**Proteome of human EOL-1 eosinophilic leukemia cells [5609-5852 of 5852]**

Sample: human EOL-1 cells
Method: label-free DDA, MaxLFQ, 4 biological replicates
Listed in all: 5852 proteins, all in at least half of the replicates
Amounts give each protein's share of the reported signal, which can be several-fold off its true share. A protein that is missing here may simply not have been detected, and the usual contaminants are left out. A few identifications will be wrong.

| rank | gene | accession | description | amount (ppm) | detected in |
| --- | --- | --- | --- | --- | --- |
| 5609 | PRKCE | Q02156 | Protein kinase C epsilon type | 2.9 | 2/4 |
| 5610 | GDAP2 | Q9NXN4 | Ganglioside-induced differentiation-associated protein 2 | 2.9 | 4/4 |
| 5611 | ADCK5 | Q3MIX3 | Uncharacterized aarF domain-containing protein kinase 5 | 2.9 | 2/4 |
| 5612 | ANKRD39 | Q53RE8 | Ankyrin repeat domain-containing protein 39 | 2.9 | 3/4 |
| 5613 | STRADA | Q7RTN6 | STE20-related kinase adapter protein alpha | 2.9 | 3/4 |
| 5614 | LXN | Q9BS40 | Latexin | 2.9 | 4/4 |
| 5615 | SDSL | Q96GA7 | Serine dehydratase-like | 2.9 | 2/4 |
| 5616 | EXTL2 | Q9UBQ6 | Exostosin-like 2 | 2.9 | 3/4 |
| 5617 | KDM8 | Q8N371 | Bifunctional peptidase and arginyl-hydroxylase JMJD5 | 2.8 | 4/4 |
| 5618 | RHOF | Q9HBH0 | Rho-related GTP-binding protein RhoF | 2.8 | 2/4 |
| 5619 | MAN1A2 | O60476 | Mannosyl-oligosaccharide 1,2-alpha-mannosidase IB | 2.8 | 2/4 |
| 5620 | MTG2 | Q9H4K7 | Mitochondrial ribosome-associated GTPase 2 | 2.8 | 3/4 |
| 5621 | ERF | P50548 | ETS domain-containing transcription factor ERF | 2.8 | 3/4 |
| 5622 | MAP4K1 | Q92918 | Mitogen-activated protein kinase kinase kinase kinase 1 | 2.8 | 3/4 |
| 5623 | TLCD1 | Q96CP7 | TLC domain-containing protein 1 | 2.8 | 4/4 |
| 5624 | FBXL19 | Q6PCT2 | F-box/LRR-repeat protein 19 | 2.8 | 4/4 |
| 5625 | PI4K2B | Q8TCG2 | Phosphatidylinositol 4-kinase type 2-beta | 2.8 | 4/4 |
| 5626 | MEA1 | Q16626 | Male-enhanced antigen 1 | 2.8 | 4/4 |
| 5627 | GXYLT1 | Q4G148 | Glucoside xylosyltransferase 1 | 2.8 | 2/4 |
| 5628 | ACTMAP | Q5BKX5 | Actin maturation protease | 2.7 | 3/4 |
| 5629 | PPP1R3D | O95685 | Protein phosphatase 1 regulatory subunit 3D | 2.7 | 3/4 |
| 5630 | ELOVL1 | Q9BW60 | Very long chain fatty acid elongase 1 | 2.7 | 2/4 |
| 5631 | KBTBD4 | Q9NVX7 | Kelch repeat and BTB domain-containing protein 4 | 2.7 | 3/4 |
| 5632 | NNMT | P40261 | Nicotinamide N-methyltransferase | 2.7 | 2/4 |
| 5633 | ZCCHC7 | Q8N3Z6 | Zinc finger CCHC domain-containing protein 7 | 2.7 | 3/4 |
| 5634 | CHSY1 | Q86X52 | Chondroitin sulfate synthase 1 | 2.7 | 4/4 |
| 5635 | SENP6 | Q9GZR1 | Sentrin-specific protease 6 | 2.7 | 2/4 |
| 5636 | CENPT | Q96BT3 | Centromere protein T | 2.6 | 4/4 |
| 5637 | PLEKHG4 | Q58EX7 | Puratrophin-1 | 2.6 | 2/4 |
| 5638 | FBXL12 | Q9NXK8 | F-box/LRR-repeat protein 12 | 2.6 | 3/4 |
| 5639 | POLR2K | P53803 | DNA-directed RNA polymerases I, II, and III subunit RPABC4 | 2.6 | 2/4 |
| 5640 | GMNN | O75496 | Geminin | 2.6 | 2/4 |
| 5641 | SRD5A3 | Q9H8P0 | Polyprenal reductase | 2.6 | 2/4 |
| 5642 | TRNAU1AP | Q9NX07 | tRNA selenocysteine 1-associated protein 1 | 2.6 | 2/4 |
| 5643 | NEK3 | P51956 | Serine/threonine-protein kinase Nek3 | 2.6 | 2/4 |
| 5644 | GRAMD1A | Q96CP6 | Protein Aster-A | 2.6 | 2/4 |
| 5645 | CRTC1 | Q6UUV9 | CREB-regulated transcription coactivator 1 | 2.6 | 3/4 |
| 5646 | FBXO5 | Q9UKT4 | F-box only protein 5 | 2.6 | 3/4 |
| 5647 | GPR183 | P32249 | G-protein coupled receptor 183 | 2.6 | 3/4 |
| 5648 | VPS13B | Q7Z7G8 | Intermembrane lipid transfer protein VPS13B | 2.6 | 2/4 |
| 5649 | RNFT1 | Q5M7Z0 | E3 ubiquitin-protein ligase RNFT1 | 2.6 | 2/4 |
| 5650 | DDX11 | Q96FC9 | ATP-dependent DNA helicase DDX11 | 2.5 | 2/4 |
| 5651 | CEBPE | Q15744 | CCAAT/enhancer-binding protein epsilon | 2.5 | 2/4 |
| 5652 | NAA38 | Q9BRA0 | N-alpha-acetyltransferase 38, NatC auxiliary subunit | 2.5 | 3/4 |
| 5653 | PDF | Q9HBH1 | Peptide deformylase, mitochondrial | 2.5 | 2/4 |
| 5654 | NFIC | P08651 | Nuclear factor 1 C-type | 2.5 | 2/4 |
| 5655 | TLE4 | Q04727 | Transducin-like enhancer protein 4 | 2.5 | 2/4 |
| 5656 | MAP3K2 | Q9Y2U5 | Mitogen-activated protein kinase kinase kinase 2 | 2.5 | 3/4 |
| 5657 | BCL2L1 | Q07817 | Bcl-2-like protein 1 | 2.5 | 4/4 |
| 5658 | PPM1L | Q5SGD2 | Protein phosphatase 1L | 2.5 | 3/4 |
| 5659 | BAP1 | Q92560 | Ubiquitin carboxyl-terminal hydrolase BAP1 | 2.5 | 2/4 |
| 5660 | PSTPIP1 | O43586 | Proline-serine-threonine phosphatase-interacting protein 1 | 2.5 | 2/4 |
| 5661 | LONP2 | Q86WA8 | Lon protease homolog 2, peroxisomal | 2.5 | 3/4 |
| 5662 | HDAC8 | Q9BY41 | Histone deacetylase 8 | 2.5 | 3/4 |
| 5663 | ACAD10 | Q6JQN1 | Acyl-CoA dehydrogenase family member 10 | 2.5 | 2/4 |
| 5664 | PRKD3 | O94806 | Serine/threonine-protein kinase D3 | 2.5 | 3/4 |
| 5665 | GOSR2 | O14653 | Golgi SNAP receptor complex member 2 | 2.5 | 2/4 |
| 5666 | ZNF581 | Q9P0T4 | Zinc finger protein 581 | 2.5 | 3/4 |
| 5667 | C12orf57 | Q99622 | Protein C10 | 2.5 | 3/4 |
| 5668 | ADCY9 | O60503 | Adenylate cyclase type 9 | 2.5 | 2/4 |
| 5669 | MCL1 | Q07820 | Induced myeloid leukemia cell differentiation protein Mcl-1 | 2.4 | 3/4 |
| 5670 | SLC38A2 | Q96QD8 | Sodium-coupled neutral amino acid symporter 2 | 2.4 | 2/4 |
| 5671 | PRXL2B | Q8TBF2 | Prostamide/prostaglandin F synthase | 2.4 | 2/4 |
| 5672 | ABHD15 | Q6UXT9 | Protein ABHD15 | 2.4 | 2/4 |
| 5673 | LSM5 | Q9Y4Y9 | U6 snRNA-associated Sm-like protein LSm5 | 2.4 | 2/4 |
| 5674 | TP53BP2 | Q13625 | Apoptosis-stimulating of p53 protein 2 | 2.4 | 2/4 |
| 5675 | DEPTOR | Q8TB45 | DEP domain-containing mTOR-interacting protein | 2.4 | 4/4 |
| 5676 | CRCP | O75575 | DNA-directed RNA polymerase III subunit RPC9 | 2.4 | 2/4 |
| 5677 | STBD1 | O95210 | Starch-binding domain-containing protein 1 | 2.4 | 4/4 |
| 5678 | RIOK3 | O14730 | Serine/threonine-protein kinase RIO3 | 2.4 | 2/4 |
| 5679 | MAPK12 | P53778 | Mitogen-activated protein kinase 12 | 2.4 | 2/4 |
| 5680 | CCDC28A | Q8IWP9 | Coiled-coil domain-containing protein 28A | 2.4 | 3/4 |
| 5681 | DOCK6 | Q96HP0 | Dedicator of cytokinesis protein 6 | 2.4 | 2/4 |
| 5682 | KLHL11 | Q9NVR0 | Kelch-like protein 11 | 2.4 | 2/4 |
| 5683 | ZNF654 | Q8IZM8 | Zinc finger protein 654 | 2.4 | 3/4 |
| 5684 | NLRX1 | Q86UT6 | NLR family member X1 | 2.4 | 3/4 |
| 5685 | NGRN | Q9NPE2 | Neugrin | 2.3 | 3/4 |
| 5686 | SIK3 | Q9Y2K2 | Serine/threonine-protein kinase SIK3 | 2.3 | 2/4 |
| 5687 | GNG7 | O60262 | Guanine nucleotide-binding protein G(I)/G(S)/G(O) subunit gamma-7 | 2.3 | 2/4 |
| 5688 | TUBGCP5 | Q96RT8 | Gamma-tubulin complex component 5 | 2.3 | 3/4 |
| 5689 | TTYH3 | Q9C0H2 | Protein tweety homolog 3 | 2.3 | 2/4 |
| 5690 | CNST | Q6PJW8 | Consortin | 2.3 | 3/4 |
| 5691 | FYB1 | O15117 | FYN-binding protein 1 | 2.3 | 4/4 |
| 5692 | YOD1 | Q5VVQ6 | Ubiquitin thioesterase OTU1 | 2.3 | 3/4 |
| 5693 | PARP9 | Q8IXQ6 | Protein mono-ADP-ribosyltransferase PARP9 | 2.3 | 3/4 |
| 5694 | NEK6 | Q9HC98 | Serine/threonine-protein kinase Nek6 | 2.3 | 2/4 |
| 5695 | HOXA10 | P31260 | Homeobox protein Hox-A10 | 2.3 | 2/4 |
| 5696 | EPX | P11678 | Eosinophil peroxidase | 2.3 | 4/4 |
| 5697 | DVL3 | Q92997 | Segment polarity protein dishevelled homolog DVL-3 | 2.3 | 3/4 |
| 5698 | BIRC5 | O15392 | Baculoviral IAP repeat-containing protein 5 | 2.3 | 2/4 |
| 5699 | KSR1 | Q8IVT5 | Kinase suppressor of Ras 1 | 2.3 | 3/4 |
| 5700 | APOBEC3G | Q9HC16 | DNA dC->dU-editing enzyme APOBEC-3G | 2.2 | 3/4 |
| 5701 | APOBEC3B | Q9UH17 | DNA dC->dU-editing enzyme APOBEC-3B | 2.2 | 2/4 |
| 5702 | MAP3K21 | Q5TCX8 | Mitogen-activated protein kinase kinase kinase 21 | 2.2 | 4/4 |
| 5703 | BARD1 | Q99728 | BRCA1-associated RING domain protein 1 | 2.2 | 2/4 |
| 5704 | GMPR | P36959 | GMP reductase 1 | 2.2 | 2/4 |
| 5705 | POLR3F | Q9H1D9 | DNA-directed RNA polymerase III subunit RPC6 | 2.2 | 2/4 |
| 5706 | ZNF195 | O14628 | Zinc finger protein 195 | 2.2 | 2/4 |
| 5707 | SDHAF3 | Q9NRP4 | Succinate dehydrogenase assembly factor 3, mitochondrial | 2.2 | 2/4 |
| 5708 | ZNF579 | Q8NAF0 | Zinc finger protein 579 | 2.2 | 2/4 |
| 5709 | C15orf39 | Q6ZRI6 | Uncharacterized protein C15orf39 | 2.2 | 2/4 |
| 5710 | SLC35B3 | Q9H1N7 | Adenosine 3'-phospho 5'-phosphosulfate transporter 2 | 2.2 | 3/4 |
| 5711 | DDX60 | Q8IY21 | Probable ATP-dependent RNA helicase DDX60 | 2.2 | 2/4 |
| 5712 | CUL7 | Q14999 | Cullin-7 | 2.1 | 2/4 |
| 5713 | GPR89B/GPR89A | P0CG08 | Golgi pH regulator B | 2.1 | 4/4 |
| 5714 | ING3 | Q9NXR8 | Inhibitor of growth protein 3 | 2.1 | 2/4 |
| 5715 | SUDS3 | Q9H7L9 | Sin3 histone deacetylase corepressor complex component SDS3 | 2.1 | 2/4 |
| 5716 | LDLRAP1 | Q5SW96 | Low density lipoprotein receptor adapter protein 1 | 2.1 | 2/4 |
| 5717 | KAT6A | Q92794 | Histone acetyltransferase KAT6A | 2.1 | 2/4 |
| 5718 | HLCS | P50747 | Biotin--protein ligase | 2.1 | 3/4 |
| 5719 | CD200 | P41217 | OX-2 membrane glycoprotein | 2.1 | 2/4 |
| 5720 | BTBD2 | Q9BX70 | BTB/POZ domain-containing protein 2 | 2.1 | 2/4 |
| 5721 | JAK3 | P52333 | Tyrosine-protein kinase JAK3 | 2.1 | 3/4 |
| 5722 | ANAPC13 | Q9BS18 | Anaphase-promoting complex subunit 13 | 2.1 | 3/4 |
| 5723 | SLC39A6 | Q13433 | Zinc transporter ZIP6 | 2.1 | 2/4 |
| 5724 | DTWD1 | Q8N5C7 | tRNA-uridine aminocarboxypropyltransferase 1 | 2.1 | 3/4 |
| 5725 | C1orf52 | Q8N6N3 | UPF0690 protein C1orf52 | 2.1 | 2/4 |
| 5726 | CFH | P08603 | Complement factor H | 2 | 2/4 |
| 5727 | RAB2B | Q8WUD1 | Ras-related protein Rab-2B | 2 | 2/4 |
| 5728 | ZNF740 | Q8NDX6 | Zinc finger protein 740 | 2 | 2/4 |
| 5729 | EBF1 | Q9UH73 | Transcription factor COE1 | 2 | 2/4 |
| 5730 | NAT14 | Q8WUY8 | Probable N-acetyltransferase 14 | 2 | 2/4 |
| 5731 | RFK | Q969G6 | Riboflavin kinase | 2 | 2/4 |
| 5732 | SURF2 | Q15527 | Surfeit locus protein 2 | 2 | 2/4 |
| 5733 | CACUL1 | Q86Y37 | CDK2-associated and cullin domain-containing protein 1 | 2 | 2/4 |
| 5734 | ENDOD1 | O94919 | Endonuclease domain-containing 1 protein | 2 | 2/4 |
| 5735 | MAST3 | O60307 | Microtubule-associated serine/threonine-protein kinase 3 | 2 | 2/4 |
| 5736 | TXNDC15 | Q96J42 | Thioredoxin domain-containing protein 15 | 2 | 2/4 |
| 5737 | TMEM59 | Q9BXS4 | Transmembrane protein 59 | 2 | 2/4 |
| 5738 | VGLL4 | Q14135 | Transcription cofactor vestigial-like protein 4 | 2 | 2/4 |
| 5739 | PAN2 | Q504Q3 | PAN2-PAN3 deadenylation complex catalytic subunit PAN2 | 2 | 2/4 |
| 5740 | QPRT | Q15274 | Nicotinate-nucleotide pyrophosphorylase [carboxylating] | 1.9 | 2/4 |
| 5741 | AZI2 | Q9H6S1 | 5-azacytidine-induced protein 2 | 1.9 | 2/4 |
| 5742 | TAOK2 | Q9UL54 | Serine/threonine-protein kinase TAO2 | 1.9 | 2/4 |
| 5743 | SLC12A6 | Q9UHW9 | Solute carrier family 12 member 6 | 1.9 | 4/4 |
| 5744 | TBC1D4 | O60343 | TBC1 domain family member 4 | 1.9 | 4/4 |
| 5745 | NOMO1 | Q15155 | BOS complex subunit NOMO1 | 1.9 | 2/4 |
| 5746 | ABRAXAS1 | Q6UWZ7 | BRCA1-A complex subunit Abraxas 1 | 1.9 | 2/4 |
| 5747 | OSBPL2 | Q9H1P3 | Oxysterol-binding protein-related protein 2 | 1.9 | 2/4 |
| 5748 | ARHGEF11 | O15085 | Rho guanine nucleotide exchange factor 11 | 1.9 | 2/4 |
| 5749 | BRIP1 | Q9BX63 | Fanconi anemia group J protein | 1.9 | 2/4 |
| 5750 | BAD | Q92934 | Bcl2-associated agonist of cell death | 1.8 | 2/4 |
| 5751 | NKAPD1 | Q6ZUT1 | Uncharacterized protein NKAPD1 | 1.8 | 2/4 |
| 5752 | ALKBH4 | Q9NXW9 | Alpha-ketoglutarate-dependent dioxygenase alkB homolog 4 | 1.8 | 2/4 |
| 5753 | ZNHIT3 | Q15649 | Zinc finger HIT domain-containing protein 3 | 1.8 | 2/4 |
| 5754 | ACAP1 | Q15027 | Arf-GAP with coiled-coil, ANK repeat and PH domain-containing protein 1 | 1.8 | 3/4 |
| 5755 | FBXW11 | Q9UKB1 | F-box/WD repeat-containing protein 11 | 1.8 | 2/4 |
| 5756 | MLX | Q9UH92 | Max-like protein X | 1.8 | 3/4 |
| 5757 | FCSK | Q8N0W3 | L-fucose kinase | 1.8 | 2/4 |
| 5758 | IQSEC1 | Q6DN90 | IQ motif and SEC7 domain-containing protein 1 | 1.8 | 2/4 |
| 5759 | SLC35A3 | Q9Y2D2 | UDP-N-acetylglucosamine transporter | 1.8 | 2/4 |
| 5760 | GDAP1 | Q8TB36 | Ganglioside-induced differentiation-associated protein 1 | 1.8 | 2/4 |
| 5761 | TARS3 | A2RTX5 | Threonine--tRNA ligase 2, cytoplasmic | 1.7 | 2/4 |
| 5762 | NOTCH2 | Q04721 | Neurogenic locus notch homolog protein 2 | 1.7 | 2/4 |
| 5763 | MUL1 | Q969V5 | Mitochondrial ubiquitin ligase activator of NFKB 1 | 1.7 | 2/4 |
| 5764 | GRPEL2 | Q8TAA5 | GrpE protein homolog 2, mitochondrial | 1.7 | 2/4 |
| 5765 | INO80C | Q6PI98 | INO80 complex subunit C | 1.7 | 2/4 |
| 5766 | RAB31 | Q13636 | Ras-related protein Rab-31 | 1.7 | 2/4 |
| 5767 | ZNF131 | P52739 | Zinc finger protein 131 | 1.7 | 2/4 |
| 5768 | MTFR1 | Q15390 | Mitochondrial fission regulator 1 | 1.7 | 2/4 |
| 5769 | VWA5A | O00534 | von Willebrand factor A domain-containing protein 5A | 1.7 | 3/4 |
| 5770 | ADCY7 | P51828 | Adenylate cyclase type 7 | 1.7 | 2/4 |
| 5771 | DNA2 | P51530 | DNA replication ATP-dependent helicase/nuclease DNA2 | 1.7 | 2/4 |
| 5772 | ZHX3 | Q9H4I2 | Zinc fingers and homeoboxes protein 3 | 1.6 | 2/4 |
| 5773 | POT1 | Q9NUX5 | Protection of telomeres protein 1 | 1.6 | 3/4 |
| 5774 | KPTN | Q9Y664 | KICSTOR complex protein kaptin | 1.6 | 3/4 |
| 5775 | DTWD2 | Q8NBA8 | tRNA-uridine aminocarboxypropyltransferase 2 | 1.6 | 2/4 |
| 5776 | JADE1 | Q6IE81 | Protein Jade-1 | 1.6 | 2/4 |
| 5777 | CEP120 | Q8N960 | Centrosomal protein of 120 kDa | 1.6 | 2/4 |
| 5778 | TMEM106B | Q9NUM4 | Transmembrane protein 106B | 1.6 | 2/4 |
| 5779 | MAD2L2 | Q9UI95 | Mitotic spindle assembly checkpoint protein MAD2B | 1.6 | 2/4 |
| 5780 | IPO13 | O94829 | Importin-13 | 1.6 | 2/4 |
| 5781 | TCF12 | Q99081 | Transcription factor 12 | 1.6 | 2/4 |
| 5782 | TBC1D10A | Q9BXI6 | TBC1 domain family member 10A | 1.6 | 2/4 |
| 5783 | SUV39H1 | O43463 | Histone-lysine N-methyltransferase SUV39H1 | 1.6 | 2/4 |
| 5784 | LRRC25 | Q8N386 | Leucine-rich repeat-containing protein 25 | 1.5 | 2/4 |
| 5785 | CMTR2 | Q8IYT2 | Cap-specific mRNA (nucleoside-2'-O-)-methyltransferase 2 | 1.5 | 3/4 |
| 5786 | SLC20A2 | Q08357 | Sodium-dependent phosphate transporter 2 | 1.5 | 2/4 |
| 5787 | ZNF93 | P35789 | Zinc finger protein 93 | 1.5 | 2/4 |
| 5788 | ADAT2 | Q7Z6V5 | tRNA-specific adenosine deaminase 2 | 1.5 | 2/4 |
| 5789 | CLEC3B | P05452 | Tetranectin | 1.5 | 2/4 |
| 5790 | C15orf61 | A6NNL5 | Uncharacterized protein C15orf61 | 1.5 | 2/4 |
| 5791 | TOMM40L | Q969M1 | Mitochondrial import receptor subunit TOM40B | 1.5 | 2/4 |
| 5792 | MEN1 | O00255 | Menin | 1.5 | 2/4 |
| 5793 | FAM8A1 | Q9UBU6 | Protein FAM8A1 | 1.5 | 2/4 |
| 5794 | RNF170 | Q96K19 | E3 ubiquitin-protein ligase RNF170 | 1.4 | 2/4 |
| 5795 | TRPS1 | Q9UHF7 | Zinc finger transcription factor Trps1 | 1.4 | 2/4 |
| 5796 | ZNF324/ZNF324B | O75467 | Zinc finger protein 324A | 1.4 | 2/4 |
| 5797 | CDKN2AIPNL | Q96HQ2 | CDKN2AIP N-terminal-like protein | 1.4 | 2/4 |
| 5798 | TYSND1 | Q2T9J0 | Peroxisomal leader peptide-processing protease | 1.4 | 2/4 |
| 5799 | LZTR1 | Q8N653 | Leucine-zipper-like transcriptional regulator 1 | 1.4 | 2/4 |
| 5800 | FCHSD1 | Q86WN1 | F-BAR and double SH3 domains protein 1 | 1.4 | 2/4 |
| 5801 | PARS2 | Q7L3T8 | Probable proline--tRNA ligase, mitochondrial | 1.4 | 2/4 |
| 5802 | FIZ1 | Q96SL8 | Flt3-interacting zinc finger protein 1 | 1.4 | 2/4 |
| 5803 | TPST2 | O60704 | Protein-tyrosine sulfotransferase 2 | 1.4 | 2/4 |
| 5804 | RNF130 | Q86XS8 | E3 ubiquitin-protein ligase RNF130 | 1.3 | 2/4 |
| 5805 | LMO7 | Q8WWI1 | LIM domain only protein 7 | 1.3 | 2/4 |
| 5806 | RBM38/RBM24 | Q9H0Z9 | RNA-binding protein 38 | 1.3 | 2/4 |
| 5807 | OSGEPL1 | Q9H4B0 | tRNA N6-adenosine threonylcarbamoyltransferase, mitochondrial | 1.3 | 2/4 |
| 5808 | DERL2 | Q9GZP9 | Derlin-2 | 1.3 | 2/4 |
| 5809 | EPHA7 | Q15375 | Ephrin type-A receptor 7 | 1.3 | 2/4 |
| 5810 | PHC3 | Q8NDX5 | Polyhomeotic-like protein 3 | 1.3 | 2/4 |
| 5811 | PCMTD1 | Q96MG8 | Protein-L-isoaspartate O-methyltransferase domain-containing protein 1 | 1.3 | 2/4 |
| 5812 | ICE2 | Q659A1 | Little elongation complex subunit 2 | 1.3 | 2/4 |
| 5813 | TSC1 | Q92574 | Hamartin | 1.3 | 2/4 |
| 5814 | PIK3R5 | Q8WYR1 | Phosphoinositide 3-kinase regulatory subunit 5 | 1.3 | 2/4 |
| 5815 | ORMDL3 | Q8N138 | ORM1-like protein 3 | 1.2 | 2/4 |
| 5816 | NDOR1 | Q9UHB4 | NADPH-dependent diflavin oxidoreductase 1 | 1.2 | 2/4 |
| 5817 | TMEM69 | Q5SWH9 | Transmembrane protein 69 | 1.2 | 2/4 |
| 5818 | AP5S1 | Q9NUS5 | AP-5 complex subunit sigma-1 | 1.2 | 2/4 |
| 5819 | USP12/USP46 | O75317 | Ubiquitin carboxyl-terminal hydrolase 12 | 1.2 | 2/4 |
| 5820 | ZZZ3 | Q8IYH5 | ZZ-type zinc finger-containing protein 3 | 1.2 | 2/4 |
| 5821 | SLC12A4 | Q9UP95 | Solute carrier family 12 member 4 | 1.2 | 2/4 |
| 5822 | CEP76 | Q8TAP6 | Centrosomal protein of 76 kDa | 1.2 | 2/4 |
| 5823 | RBL2 | Q08999 | Retinoblastoma-like protein 2 | 1.2 | 2/4 |
| 5824 | FBRSL1 | Q9HCM7 | Fibrosin-1-like protein | 1.2 | 2/4 |
| 5825 | ZNF385A | Q96PM9 | Zinc finger protein 385A | 1.2 | 3/4 |
| 5826 | ZFYVE16 | Q7Z3T8 | Zinc finger FYVE domain-containing protein 16 | 1.2 | 2/4 |
| 5827 | SHTN1 | A0MZ66 | Shootin-1 | 1.2 | 2/4 |
| 5828 | SLC38A9 | Q8NBW4 | Neutral amino acid transporter 9 | 1.2 | 2/4 |
| 5829 | TRAPPC2/TRAPPC2B | P0DI81 | Trafficking protein particle complex subunit 2 | 1.2 | 2/4 |
| 5830 | MFNG | O00587 | Beta-1,3-N-acetylglucosaminyltransferase manic fringe | 1.2 | 2/4 |
| 5831 | LIG4 | P49917 | DNA ligase 4 | 1.1 | 2/4 |
| 5832 | THEM4 | Q5T1C6 | Acyl-coenzyme A thioesterase THEM4 | 1.1 | 2/4 |
| 5833 | NCALD | P61601 | Neurocalcin-delta | 1.1 | 2/4 |
| 5834 | DENND11 | A4D1U4 | DENN domain-containing protein 11 | 1.1 | 2/4 |
| 5835 | ABL2 | P42684 | Tyrosine-protein kinase ABL2 | 1 | 2/4 |
| 5836 | SH3PXD2B | A1X283 | SH3 and PX domain-containing protein 2B | 0.99 | 2/4 |
| 5837 | SLC17A5 | Q9NRA2 | Sialin | 0.98 | 2/4 |
| 5838 | CD4 | P01730 | T-cell surface glycoprotein CD4 | 0.97 | 2/4 |
| 5839 | CFAP36 | Q96G28 | Cilia- and flagella-associated protein 36 | 0.97 | 2/4 |
| 5840 | NTAN1 | Q96AB6 | Protein N-terminal asparagine amidohydrolase | 0.96 | 2/4 |
| 5841 | YIPF3 | Q9GZM5 | Protein YIPF3 | 0.93 | 2/4 |
| 5842 | CDK17 | Q00537 | Cyclin-dependent kinase 17 | 0.92 | 2/4 |
| 5843 | BAG3 | O95817 | BAG family molecular chaperone regulator 3 | 0.88 | 2/4 |
| 5844 | LRR1 | Q96L50 | Leucine-rich repeat protein 1 | 0.87 | 2/4 |
| 5845 | ASRGL1 | Q7L266 | Isoaspartyl peptidase/L-asparaginase | 0.87 | 2/4 |
| 5846 | ZFTRAF1 | P0DTL6 | Zinc finger TRAF-type-containing protein 1 | 0.86 | 2/4 |
| 5847 | SMG5 | Q9UPR3 | Nonsense-mediated mRNA decay factor SMG5 | 0.81 | 2/4 |
| 5848 | CDC7 | O00311 | Cell division cycle 7-related protein kinase | 0.81 | 2/4 |
| 5849 | NECTIN2 | Q92692 | Nectin-2 | 0.8 | 2/4 |
| 5850 | CNOT6 | Q9ULM6 | CCR4-NOT transcription complex subunit 6 | 0.77 | 2/4 |
| 5851 | SNX11 | Q9Y5W9 | Sorting nexin-11 | 0.76 | 2/4 |
| 5852 | SLC37A4 | O43826 | Glucose-6-phosphate exchanger SLC37A4 | 0.71 | 2/4 |